## Bacillus subtilis pdp – Pyrimidine-nucleoside phosphorylase

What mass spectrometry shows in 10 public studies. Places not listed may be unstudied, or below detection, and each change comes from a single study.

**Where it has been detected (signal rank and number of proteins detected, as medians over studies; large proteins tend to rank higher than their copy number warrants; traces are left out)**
- spores and germinating cells — no. 210 of 1500 (1 study)
- spores — no. 270 of 1300 (1 study)
- cultured cells — no. 380 of 1700 (7 studies, 200 to 620)
- pellicle biofilm — no. 470 of 2500 (1 study)

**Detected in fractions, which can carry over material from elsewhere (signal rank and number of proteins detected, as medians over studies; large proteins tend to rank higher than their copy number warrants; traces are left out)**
- cultured cells, soluble fraction — no. 120 of 1700 (1 study)

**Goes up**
- 60 min at 54 °C vs before heat shock, wild type [Bacillus subtilis cultures grown in LB medium at 37 °C]: 1.7x (n=3)
- 60 min at 54 °C vs before heat shock, ymcA deletion [Bacillus subtilis cultures grown in LB medium at 37 °C]: 2x (n=3)
- transition phase vs late exponential phase, wild type [Bacillus subtilis 168 cells grown in LB]: 1.6x (n=4)